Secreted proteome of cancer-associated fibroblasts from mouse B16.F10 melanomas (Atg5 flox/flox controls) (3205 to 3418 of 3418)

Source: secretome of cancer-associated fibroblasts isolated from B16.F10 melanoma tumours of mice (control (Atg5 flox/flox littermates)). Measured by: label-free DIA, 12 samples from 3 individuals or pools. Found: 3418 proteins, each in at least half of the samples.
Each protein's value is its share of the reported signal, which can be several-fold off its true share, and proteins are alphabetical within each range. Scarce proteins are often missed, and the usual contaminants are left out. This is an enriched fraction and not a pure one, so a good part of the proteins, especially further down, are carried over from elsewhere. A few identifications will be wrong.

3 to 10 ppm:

| gene | protein id | known location |
| --- | --- | --- |
| Aasdhppt | Q9CQF6 | cytoplasm and cytosol |
| Ablim1 | Q8K4G5 | cytoplasm and cytoskeleton |
| Acyp2 | P56375 |  |
| Amy2a5 | P00688 | secreted and extracellular space |
| Ano6 | Q6P9J9 | cell membrane |
| Aoc3 | O70423 | cell membrane |
| Arfip2 | Q8K221 | Golgi |
| Arhgap17 | Q3UIA2 | membrane and cytoplasm |
| Arhgap18 | Q8K0Q5 | cytoplasm |
| Arhgap5 | P97393 | cytoplasm and cell membrane |
| Arhgef11 | Q68FM7 |  |
| Arhgef12 | Q8R4H2 | cytoplasm and membrane |
| Arsk | Q9D2L1 | secreted and lysosome |
| Art3 | Q8R2G4 | cell membrane |
| Atl3 | Q91YH5 | endoplasmic reticulum |
| Atn1 | O35126 | cytoplasm and perinuclear region |
| Bad | Q61337 | mitochondrion and cytoplasm |
| Baiap2 | Q8BKX1 | cytoplasm and membrane |
| Bcam | Q9R069 | cell membrane |
| Bloc1s2 | Q9CWG9 | cytoplasm and cytoskeleton |
| Bloc1s4 | Q8VED2 | cytoplasm |
| Brwd1 | Q921C3 | cytoplasm and nucleus |
| Btaf1 | E9QAE3 |  |
| Camk2d | Q6PHZ2 | cell membrane and sarcolemma |
| Ccdc126 | Q8BIS8 | secreted |
| Ccnb1 | P24860 | cytoplasm and nucleus |
| Cdc23 | Q8BGZ4 |  |
| Cdc73 | Q8JZM7 | nucleus |
| Cemip2 | Q5FWI3 | cell membrane |
| Chchd6 | Q91VN4 | mitochondrion |
| Chmp6 | P0C0A3 | endomembrane system and endosome membrane |
| Cirbp | P60824 | nucleus and nucleoplasm |
| Cmc1 | Q9CPZ8 | mitochondrion |
| Cnot10 | Q8BH15 | cytoplasm and nucleus |
| Coa7 | Q921H9 | mitochondrion |
| Coasy | Q9DBL7 | cytoplasm and mitochondrion |
| Commd1 | Q8K4M5 | nucleus and cytoplasm |
| Commd4 | Q9CQ02 | cytoplasm and nucleus |
| Coq9 | Q8K1Z0 | mitochondrion |
| Ctcf | Q61164 | nucleus and nucleoplasm |
| Ctr9 | Q62018 | nucleus |
| Cttnbp2 | B9EJA2 | cytoplasm and cell cortex |
| Cyb5r2 | Q3KNK3 |  |
| Dctn5 | Q9QZB9 | cytoplasm and cytoskeleton |
| Dcun1d5 | Q9CXV9 | nucleus and cytoplasm |
| Ddost | O54734 | endoplasmic reticulum |
| Ddx27 | Q921N6 | nucleus and nucleolus |
| Dnmt3a | O88508 | nucleus and chromosome |
| Dtnb | O70585 | cytoplasm and postsynaptic density |
| Ebna1bp2 | Q9D903 | nucleus and nucleolus |
| Efcab7 | Q8VDY4 | cell projection and cilium membrane |
| Egln1 | Q91YE3 | cytoplasm and nucleus |
| Ehbp1l1 | Q99MS7 | endosome and recycling endosome |
| Enpp4 | Q8BTJ4 | cell membrane |
| ENSEMBL:ENSBTAP00000011227 | ENSEMBL:ENSBTAP00000011227 |  |
| ENSEMBL:ENSBTAP00000023055 | ENSEMBL:ENSBTAP00000023055 |  |
| Epb41l5 | Q8BGS1 | cytoplasm and cell junction |
| Epha3 | P29319 | cell membrane and secreted |
| Ephb4 | P54761 | cell membrane |
| Ercc6l | Q8BHK9 | chromosome and centromere |
| Fam234a | Q8C0Z1 | membrane |
| Fdx1 | P46656 | mitochondrion |
| Fhod1 | Q6P9Q4 | cytoplasm and cytosol |
| Flot1 | O08917 | cell membrane and endosome |
| Gcc1 | Q9D4H2 | cytoplasm and Golgi |
| Ggct | Q9D7X8 |  |
| Gid4 | Q9CPY6 |  |
| Gins4 | Q99LZ3 | nucleus and chromosome |
| Glmn | Q8BZM1 |  |
| Gsta2 | P10648 |  |
| H6pd | Q8CFX1 | endoplasmic reticulum |
| Hacd3 | Q8K2C9 | endoplasmic reticulum |
| Hectd3 | Q3U487 | cytoplasm and perinuclear region |
| Hsd17b8 | P50171 | mitochondrion |
| Ik | Q9Z1M8 | nucleus and nucleoplasm |
| Itgb5 | O70309 | cell membrane |
| Khdc4 | Q3TCX3 | nucleus and cytoplasm |
| Lsm1 | Q8VC85 | cytoplasm and p-body |
| Magi1 | Q6RHR9 | cytoplasm and cell membrane |
| Map3k7 | Q62073 | cytoplasm and cell membrane |
| Map4k5 | Q8BPM2 | cytoplasm |
| Mdc1 | Q5PSV9 | nucleus and chromosome |
| Me2 | Q99KE1 | mitochondrion |
| Mecp2 | Q9Z2D6 | nucleus |
| Mill2 | Q8HWE5 | cell membrane |
| Mlph | Q91V27 | melanosome |
| Mrtfb | P59759 | nucleus |
| Msh6 | P54276 | nucleus and chromosome |
| Mt2 | P02798 |  |
| Mthfd1l | Q3V3R1 | mitochondrion |
| Ncald | Q91X97 |  |
| Nde1 | Q9CZA6 | cytoplasm and cytoskeleton |
| Ndufa8 | Q9DCJ5 | mitochondrion |
| Nfkb1 | P25799 | cytoplasm and nucleus |
| Notch2 | O35516 | cell membrane and nucleus |
| Npnt | Q91V88 | secreted and extracellular space |
| Nup54 | Q8BTS4 | nucleus and nuclear pore complex |
| Nup98 | Q6PFD9 | nucleus and nuclear pore complex |
| Nxt1 | Q9QZV9 | nucleus and cytoplasm |
| Ostn | P61364 | secreted |
| Otud4 | B2RRE7 | cytoplasm and nucleus |
| Pald1 | P70261 | cytoplasm and cytosol |
| Pccb | Q99MN9 | mitochondrion |
| Pcm1 | Q9R0L6 | cytoplasm and cytoskeleton |
| Pdcd6 | P12815 | endoplasmic reticulum and cytoplasmic vesicle |
| Pdgfrb | P05622 | cell membrane and cytoplasmic vesicle |
| Pdhb | Q9D051 | mitochondrion |
| Pelo | Q80X73 | cytoplasm |
| Pla2g3 | Q8BZT7 | secreted and cell membrane |
| Pla2g4a | P47713 | cytoplasm and Golgi |
| Pmpca | Q9DC61 | mitochondrion |
| Pmpcb | Q9CXT8 | mitochondrion |
| Pnn | O35691 | nucleus and cell junction |
| Pola1 | P33609 | nucleus and cytoplasm |
| Postn | Q62009 | Golgi and secreted |
| Ppfibp2 | O35711 |  |
| Pphln1 | Q8K2H1 | nucleus and cytoplasm |
| Ppm1a | P49443 | nucleus and cytoplasm |
| Prkrip1 | Q9CWV6 | nucleus and nucleolus |
| Prpf39 | Q8K2Z2 | nucleus |
| Q9D7E4 | Q9D7E4 |  |
| Q9D9H8 | Q9D9H8 | mitochondrion |
| Rab32 | Q9CZE3 | mitochondrion and cytoplasmic vesicle |
| Rab35 | Q6PHN9 | cell membrane and membrane |
| Rab5a | Q9CQD1 | cell membrane and early endosome membrane |
| Rabggtb | P53612 |  |
| Rbbp6 | P97868 | nucleus and nucleolus |
| Riox2 | Q8CD15 | nucleus and nucleolus |
| Rnaseh2a | Q9CWY8 | nucleus |
| Rpn2 | Q9DBG6 | endoplasmic reticulum |
| S100a13 | P97352 | cytoplasm and secreted |
| Sacm1l | Q9EP69 | endoplasmic reticulum and Golgi |
| Scarf2 | P59222 | membrane |
| Sdsl | Q8R238 |  |
| Setd6 | Q9CWY3 | nucleus |
| Sirt2 | Q8VDQ8 | nucleus and cytoplasm |
| Skt | A2AQ25 | cytoplasm and cytoskeleton |
| Slc16a1 | P53986 | cell membrane and basolateral cell membrane |
| Snx15 | Q91WE1 | cytoplasm and membrane |
| Son | Q9QX47 | nucleus |
| Stat3 | P42227 | cytoplasm and nucleus |
| Sumo3 | Q9Z172 | cytoplasm and nucleus |
| Suz12 | Q80U70 | nucleus and chromosome |
| Swi5 | Q8K3D3 | nucleus |
| Synrg | Q5SV85 | cytoplasm and cytosol |
| Tanc1 | Q0VGY8 | postsynaptic density |
| Tbc1d1 | Q60949 | nucleus |
| Thoc6 | Q5U4D9 | nucleus |
| Thoc7 | Q7TMY4 | cytoplasm and nucleus |
| Tjap1 | Q9DCD5 | Golgi and cell junction |
| Tkfc | Q8VC30 |  |
| Tle3 | Q08122 | nucleus |
| Tmed7 | D3YZZ5 |  |
| Tnfrsf1a | P25118 | cell membrane and Golgi |
| Tnfsf9 | P41274 | membrane |
| Tnpo2 | Q99LG2 | cytoplasm and nucleus |
| Tnrc6b | Q8BKI2 | cytoplasm and p-body |
| Tor1a | Q9ER39 | endoplasmic reticulum and nucleus |
| Tp53rkb | Q99PW4 | nucleus |
| Tsr2 | Q8C8T8 |  |
| Ttyh2 | Q3TH73 | cell membrane |
| Tubgcp3 | P58854 | cytoplasm and cytoskeleton |
| Txndc16 | Q7TN22 | secreted and endoplasmic reticulum |
| Txnl4a | P83877 | nucleus |
| Uevld | Q3U1V6 |  |
| Unc119 | Q9Z2R6 | cytoplasm and cytoskeleton |
| Utp23 | Q9CX11 | nucleus and nucleolus |
| Vcpip1 | Q8CDG3 | nucleus and cytoplasm |
| Vps4a | Q8VEJ9 | late endosome membrane and midbody |
| Vps51 | Q3UVL4 | Golgi and recycling endosome |
| Vps53 | Q8CCB4 | Golgi and endosome membrane |
| Wdr43 | Q6ZQL4 | nucleus and nucleolus |
| Xab2 | Q9DCD2 | nucleus |
| Ythdc1 | E9Q5K9 | nucleus |
| Zfand2b | Q91X58 | endoplasmic reticulum |
| Zfand6 | Q9DCH6 | cytoplasm |
| Znf22 | Q9ERU3 | nucleus |
| Znf830 | Q8R1N0 | nucleus and chromosome |
| Zng1 | Q8VEH6 | nucleus |
| Znrd2 | P56873 | cytoplasm |
| Znrf2 | Q71FD5 | endosome membrane and lysosome |

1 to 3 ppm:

| symbol | protein id | known location |
| --- | --- | --- |
| Abcc1 | O35379 | cell membrane and basolateral cell membrane |
| Agpat3 | Q9D517 | endoplasmic reticulum and nucleus |
| Arrb1 | Q8BWG8 | cytoplasm and nucleus |
| Atf2 | P16951 | nucleus and cytoplasm |
| Atg16l1 | Q8C0J2 | cytoplasm and preautophagosomal structure membrane |
| Bdh1 | Q80XN0 | mitochondrion |
| Cc2d2b | A0A286YDU8 |  |
| Cmc2 | Q8K199 | mitochondrion |
| Dnajc21 | E9Q8D0 | cytoplasm and nucleus |
| Eif4e2 | Q8BMB3 | cytoplasm and p-body |
| Eloa | Q8CB77 | nucleus |
| ENSEMBL:ENSBTAP00000006074 | ENSEMBL:ENSBTAP00000006074 |  |
| Gabarapl2 | P60521 | cytoplasmic vesicle and autophagosome |
| Gnpnat1 | Q9JK38 | Golgi and endosome membrane |
| Hbs1l | Q69ZS7 | cytoplasm |
| Ints5 | Q8CHT3 | nucleus and cytoplasm |
| Irf2bpl | Q8K3X4 | nucleus |
| Lrpprc | Q6PB66 | mitochondrion and nucleus |
| Lyst | P97412 | cytoplasm |
| Micall2 | Q3TN34 | cell membrane and cell junction |
| Mtfr1l | Q9CWE0 | mitochondrion |
| Ralgapb | Q8BQZ4 |  |
| Rbm15 | Q0VBL3 | nucleus and nucleoplasm |
| Sco1 | Q5SUC9 | mitochondrion |
| Seh1l | Q8R2U0 | chromosome and centromere |
| Sepsecs | Q6P6M7 | cytoplasm |
| Tbc1d22a | Q8R5A6 |  |
| Tgfbr3 | O88393 | cell membrane and secreted |
| Tmem176b | Q9R1Q6 | nucleus |
| Trim33 | Q99PP7 | nucleus |
| Trip12 | G5E870 | nucleus and nucleoplasm |
| Uba6 | Q8C7R4 |  |
| Wwp1 | Q8BZZ3 | cytoplasm and cell membrane |